# Light-dependent photo-proximity labeling around GRID2 in living mouse cerebellum (labeling reagent 1, 50 mA)

A photosensitizer was attached to a nanobody against the glutamate receptor delta-2 subunit (GRID2) in the mouse cerebellum. After a biotinylated labeling reagent was injected, the region was irradiated at 50 mA to tag nearby proteins. Biotinylated proteins were enriched from the tissue. The comparison is against cerebellum that received the same reagents without irradiation.

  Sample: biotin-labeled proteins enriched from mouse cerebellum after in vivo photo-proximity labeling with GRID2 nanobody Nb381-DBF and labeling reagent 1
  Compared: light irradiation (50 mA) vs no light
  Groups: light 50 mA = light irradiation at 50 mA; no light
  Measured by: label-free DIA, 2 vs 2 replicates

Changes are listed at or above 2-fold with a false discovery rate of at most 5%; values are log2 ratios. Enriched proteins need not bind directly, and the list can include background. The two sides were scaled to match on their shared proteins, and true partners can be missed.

Of 3122 proteins compared, 14 were enriched.

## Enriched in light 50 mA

| Gene name | Protein name | Log2 ratio |
| --- | --- | --- |
| Grid2 | Glutamate receptor ionotropic, delta-2 | +2.5 |
| Thsd7a | Thrombospondin type-1 domain-containing protein 7A | +2.2 |
| Cacna2d2 | Voltage-dependent calcium channel subunit alpha-2/delta-2 | +1.8 |
| Nrxn2 | Neurexin-2 | +1.8 |
| Grm4 | Metabotropic glutamate receptor 4 | +1.6 |
| Olfm3 | Noelin-3 | +1.4 |
| Olfm1 | Noelin | +1.4 |
| Zyx | Zyxin | +1.2 |
| Igsf21 | Immunoglobulin superfamily member 21 | +1.2 |
| Nrxn1 | Neurexin-1 | +1.2 |
| Baiap2 | BAR/IMD domain-containing adapter protein 2 | +1.1 |
| Ca10 | Carbonic anhydrase-related protein 10 | +1.1 |
| Marcks | Myristoylated alanine-rich C-kinase substrate | +1.1 |
| Cacna2d1 | Voltage-dependent calcium channel subunit alpha-2/delta-1 | +1.0 |

The proteins that pass include GRID2, neurexins 1 and 2, Grm4 and the calcium channel subunits Cacna2d1 and Cacna2d2, which are proteins of the parallel fibre to Purkinje cell synapse.